## ECHDC1, Ethylmalonyl-CoA decarboxylase in Equus caballus

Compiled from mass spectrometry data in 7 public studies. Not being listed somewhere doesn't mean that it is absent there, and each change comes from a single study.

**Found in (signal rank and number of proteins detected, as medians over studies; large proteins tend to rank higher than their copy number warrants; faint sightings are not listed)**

- yolk sac fluid	rank 260 of 660 (1 study)
- superficial digital flexor tendon	rank 870 of 4600 (1 study)
- deep digital flexor tendon	rank 930 of 3900 (1 study)
- common digital extensor tendon	rank 970 of 3800 (1 study)
- articular cartilage	rank 1400 of 3000 (1 study)
- right ventricle	rank 2000 of 4600 (1 study)
- left atrium	rank 1600 of 3100 (3 studies, 750 to 2100)
- right atrium	rank 1900 of 3900 (2 studies, 1600 to 2100)
- myofibroblasts	rank 1900 of 3200 (1 study)
- left ventricle	rank 2000 of 3600 (2 studies, 1700 to 2300)